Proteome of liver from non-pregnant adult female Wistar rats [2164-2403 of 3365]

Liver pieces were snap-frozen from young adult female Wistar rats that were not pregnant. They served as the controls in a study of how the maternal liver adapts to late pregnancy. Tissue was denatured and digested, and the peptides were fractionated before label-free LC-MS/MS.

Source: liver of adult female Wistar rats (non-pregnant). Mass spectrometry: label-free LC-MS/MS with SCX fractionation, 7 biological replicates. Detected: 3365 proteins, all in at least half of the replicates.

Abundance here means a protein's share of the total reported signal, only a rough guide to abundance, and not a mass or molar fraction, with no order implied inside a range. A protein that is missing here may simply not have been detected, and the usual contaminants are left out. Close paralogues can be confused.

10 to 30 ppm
gene_name,protein_name
Cgnl1,Cingulin-like 1
Dcun1d1,DCN1-like protein
Mcpt10,Granzyme-like protein 2
Ptpn11,Tyrosine-protein phosphatase non-receptor type 11
Spart,Spartin
Supt5h,Transcription elongation factor SPT5
Tmem263,RGD1563325 protein
Utrn,Utrophin

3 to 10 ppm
gene,name
A0A0G2K8G8,
Aarsd1,Alanyl-tRNA editing protein Aarsd1
Abcb1a,P-type phospholipid transporter
Abcc3,ATP-binding cassette sub-family C member 3
Abcd1,ATP-binding cassette sub-family D member 1
Abracl,
Abraxas2,"Abraxas 2, BRISC complex subunit"
Acot7,Cytosolic acyl coenzyme A thioester hydrolase
Adck5,AarF domain containing kinase 5
Adpgk,ADP-dependent glucokinase
Agpat2,1-acyl-sn-glycerol-3-phosphate acyltransferase
Ahcyl1,S-adenosylhomocysteine hydrolase-like protein 1
Apip,Methylthioribulose-1-phosphate dehydratase
Arpp19,cAMP-regulated phosphoprotein 19
Atxn2,Ataxin 2
Bin1,Myc box-dependent-interacting protein 1
Bpgm,Phosphoglycerate mutase
Brcc3,Lys-63-specific deubiquitinase BRCC36
C8g,Complement C8 gamma chain
Capns1,Calpain small subunit 1
Cask,Peripheral plasma membrane protein CASK
Cbx3,Chromobox 3
Ccar1,Cell division cycle and apoptosis regulator protein 1
Ccdc22,Coiled-coil domain-containing protein 22
Ccdc25,Coiled-coil domain-containing protein 25
Cd302,CD302 antigen
Cdc42bpb,Serine/threonine-protein kinase MRCK beta
Cfhr1,Complement component factor h-like 1
Ciapin1,Anamorsin
Clmn,Calmin
Clpb,Mitochondrial disaggregase
Clu,Clusterin
Cmc1,C-x(9)-C motif containing 1
Cnp,"2',3'-cyclic-nucleotide 3'-phosphodiesterase"
Col14a1,Collagen alpha-1(XIV) chain
Col4a2,Collagen type IV alpha 2 chain
Creld2,Protein disulfide isomerase Creld2
Crym,Ketimine reductase mu-crystallin
Cstf2,Cleavage stimulation factor subunit 2
Ctbs,Di-N-acetylchitobiase
Cul2,Cullin 2
Cul3,Cullin-3
Cyp2d4,Cytochrome P450 2D4
Dcaf11,DDB1- and CUL4-associated factor 11
Dctn4,Dynactin subunit 4
Dennd10,DENN domain containing 10
Deptor,DEP domain containing MTOR-interacting protein
Dhrs7b,Dehydrogenase/reductase SDR family member 7B
Dnajc7,DnaJ homolog subfamily C member 7
Drg2,Developmentally regulated GTP binding protein 2
Elp1,Elongator complex protein 1
Emc8,ER membrane protein complex subunit 8
Eml4,Echinoderm microtubule-associated protein-like 4
Enoph1,Enolase-phosphatase E1
ENSRNOG00000066994,Carboxylic ester hydrolase
Ero1b,Endoplasmic reticulum oxidoreductase 1 beta
Esyt1,Extended synaptotagmin-1
Esyt2,Extended synaptotagmin-2
F10,Coagulation factor X
F12,Coagulation factor XII
Fam114a1,"Family with sequence similarity 114, member A1"
Fam98b,"Family with sequence similarity 98, member B"
Fcgrt,IgG receptor FcRn large subunit p51
Fkbp15,Peptidyl-prolyl cis-trans isomerase
Flot2,Flotillin-2
Fuca1,Tissue alpha-L-fucosidase
Gale,UDP-glucose 4-epimerase
Galns,N-acetylgalactosamine-6-sulfatase
Gbp2,Guanylate-binding protein 2
Ggact,Gamma-glutamylaminecyclotransferase
Ggcx,Vitamin K-dependent gamma-carboxylase
Gmpr2,GMP reductase
Gna11,Guanine nucleotide-binding protein subunit alpha-11
Gnl1,Guanine nucleotide-binding protein-like 1
Golga3,Golgin A3
Golgb1,Golgin B1
Hccs,Holocytochrome c-type synthase
Hdhd5,Haloacid dehalogenase like hydrolase domain containing 5
Hgs,Hepatocyte growth factor-regulated tyrosine kinase substrate
Hm13,MCTS family member 2
Hnf4a,Hepatocyte nuclear factor 4-alpha
Ido2,"Indoleamine 2,3-dioxygenase 2"
Ifi30,Gamma-interferon-inducible lysosomal thiol reductase
Itpr2,"Inositol 1,4,5-trisphosphate-gated calcium channel ITPR2"
Jpt2,Jupiter microtubule associated homolog 2
Kdsr,3-ketodihydrosphingosine reductase
Klkb1,Plasma kallikrein
Kpna1,Importin subunit alpha-5
Krt19,"Keratin, type I cytoskeletal 19"
Letmd1,LETM1 domain containing 1
Lgals3bp,Galectin-3-binding protein
Lin7a,Protein lin-7 homolog A
Lrrfip1,Leucine-rich repeat flightless-interacting protein 1
Mapk14,Mitogen-activated protein kinase 14
Mapk3,Mitogen-activated protein kinase 3
Marcks,Myristoylated alanine-rich C-kinase substrate
Mgat1,"Alpha-1,3-mannosyl-glycoprotein 2-beta-N-acetylglucosaminyltransferase"
Micos10,MICOS complex subunit Mic10
Mlxipl,Carbohydrate-responsive element-binding protein
Mmaa,Metabolism of cobalamin associated A
Mocs2,Molybdopterin synthase catalytic subunit
Mpeg1,Macrophage-expressed gene 1 protein
Mprip,Myosin phosphatase Rho-interacting protein
Mrps7,Small ribosomal subunit protein uS7m
Mtfr1l,Mitochondrial fission regulator 1-like
Mtx1,Metaxin-1
Myh10,Myosin-10
Myh11,Myosin-11
Myo6,Unconventional myosin-VI
Naa15,"N(alpha)-acetyltransferase 15, NatA auxiliary subunit"
Nae1,NEDD8-activating enzyme E1 regulatory subunit
Nckap1,Nck-associated protein 1
Ndrg1,Protein NDRG1
Ndufaf2,NADH:ubiquinone oxidoreductase complex assembly factor 2
Ndufaf4,NADH dehydrogenase [ubiquinone] 1 alpha subcomplex assembly factor 4
Ndufb1,NADH dehydrogenase [ubiquinone] 1 beta subcomplex subunit 1
Ngef,Ephexin-1
Nlrx1,NLR family member X1
Nostrin,Nostrin
Nras,GTPase NRas
Ntpcr,"Nucleoside-triphosphatase, cancer-related"
Nudcd2,NudC domain-containing protein 2
Nudt2,Bis(5'-nucleosyl)-tetraphosphatase [asymmetrical]
Ogt,UDP-N-acetylglucosamine--peptide N-acetylglucosaminyltransferase 110 kDa subunit
Oxnad1,Oxidoreductase NAD-binding domain-containing protein 1
P81828,Urinary protein 2
Pacsin3,Protein kinase C and casein kinase substrate in neurons 3
Pafah1b2,Platelet-activating factor acetylhydrolase IB subunit alpha2
Pafah1b3,Platelet-activating factor acetylhydrolase IB subunit alpha1
Paip1,Poly(A) binding protein interacting protein 1
Pcna,Proliferating cell nuclear antigen
Pdcd10,Programmed cell death protein 10
Pex1,Peroxisomal ATPase PEX1
Pex5,Peroxisomal targeting signal 1 receptor
Pfas,Phosphoribosylformylglycinamidine synthase
Pfdn1,Prefoldin subunit 1
Pi4k2a,Phosphatidylinositol 4-kinase type 2-alpha
Pin4,Peptidyl-prolyl cis-trans isomerase
Pla2g12b,Group XIIB secretory phospholipase A2-like protein
Plch1,Phosphoinositide phospholipase C
Pnn,Pinin
Pnpla8,Calcium-independent phospholipase A2-gamma
Ppp1r12a,Protein phosphatase 1 regulatory subunit 12A
Prkaa1,5'-AMP-activated protein kinase catalytic subunit alpha-1
Prmt1,Protein arginine N-methyltransferase 1
Prpsap2,Phosphoribosyl pyrophosphate synthase-associated protein 2
Psmb5,Proteasome subunit beta type-5
Psmb9,Proteasome subunit beta type-9
Ptbp3,Polypyrimidine tract-binding protein 3
Ptrh2,
Pts,6-pyruvoyl tetrahydrobiopterin synthase
Qki,KH domain-containing RNA-binding protein QKI
Rab33b,small monomeric GTPase
Rabggta,Geranylgeranyl transferase type-2 subunit alpha
Rai14,Ankycorbin
Ralb,Ras-related protein Ral-B
Rbm26,RNA-binding protein 26
Rbm47,RNA-binding protein 47
Rcc2,Protein RCC2
Rcn1,Reticulocalbin-1
Reep3,Receptor expression-enhancing protein
Reep5,Receptor expression-enhancing protein 5
Rnaset2,Ribonuclease T2
Rnf213,Ring finger protein 213
Rock1,Rho-associated protein kinase 1
Rpe,ribulose-phosphate 3-epimerase
Rsl1d1,Ribosomal L1 domain-containing protein 1
Rtn4ip1,
Rwdd1,RWD domain-containing protein 1
Sae1,SUMO-activating enzyme subunit 1
Scfd2,Sec1 family domain containing 2
Serpinb6,
Serpinf2,Serpin family F member 2
Sf1,Splicing factor 1
Slc22a1,Solute carrier family 22 member 1
Slc22a7,Solute carrier family 22 member 7
Slc25a21,Mitochondrial 2-oxodicarboxylate carrier
Slc28a2,Sodium/nucleoside cotransporter 2
Slc38a4,Sodium-coupled neutral amino acid transporter 4
Slc43a1,Solute carrier family 43 member 1
Slc6a13,Sodium- and chloride-dependent GABA transporter 2
Smc3,Structural maintenance of chromosomes protein 3
Smpd1,Sphingomyelin phosphodiesterase
Smpdl3a,Cyclic GMP-AMP phosphodiesterase SMPDL3A
Smu1,WD40 repeat-containing protein SMU1
Snap29,Synaptosomal-associated protein 29
Snrpe,Small nuclear ribonucleoprotein E
Snrpf,Small nuclear ribonucleoprotein F
Son,SON DNA and RNA binding protein
Spryd4,SPRY domain-containing protein 4
Sptb,Spectrin beta chain
Srsf11,Serine and arginine rich splicing factor 11
Stab2,Stabilin 2
Stam2,Signal transducing adapter molecule 2
Stambp,STAM-binding protein
Steap3,Metalloreductase STEAP3
Stom,Stomatin
Strn,Striatin
Stx17,Syntaxin-17
Supv3l1,"ATP-dependent RNA helicase SUPV3L1, mitochondrial"
Tagln,Transgelin
Tatdn1,Deoxyribonuclease TATDN1
Tbrg4,FAST kinase domain-containing protein 4
Timm10,Mitochondrial import inner membrane translocase subunit Tim10
Timm22,Mitochondrial import inner membrane translocase subunit Tim22
Timm23,Mitochondrial import inner membrane translocase subunit Tim23
Timm8b,Mitochondrial import inner membrane translocase subunit Tim8 B
Tom1,Target of myb1 homolog (Chicken)
Tomm34,Mitochondrial import receptor subunit TOM34
Tor1a,Torsin-1A
Triap1,TP53 regulated inhibitor of apoptosis 1
Trmt112,Multifunctional methyltransferase subunit TRM112-like protein
Trnt1,"CCA tRNA nucleotidyltransferase 1, mitochondrial"
Tsnax,Translin-associated protein X
Tut7,RNA uridylyltransferase
Uap1,UDP-N-acetylglucosamine pyrophosphorylase 1
Uap1l1,UDP-N-acetylhexosamine pyrophosphorylase-like protein 1
Uba5,Ubiquitin-like modifier-activating enzyme 5
Ubfd1,Ubiquitin domain-containing protein UBFD1
Ubxn1,UBX domain-containing protein 1
Uqcc2,Ubiquinol-cytochrome-c reductase complex assembly factor 2
Usp24,Ubiquitin carboxyl-terminal hydrolase
Vac14,Protein VAC14 homolog
Vamp8,Vesicle-associated membrane protein 8
Washc4,WASH complex subunit 4
Wasl,Actin nucleation-promoting factor WASL
Wbp2,WW domain-binding protein 2
Xpo7,Exportin 7
Xrn2,5'-3' exoribonuclease
Ythdf3,YTH domain-containing family protein
Zc3h15,Zinc finger CCCH domain-containing protein 15
Zfp207,"RCG33491, isoform CRA_b"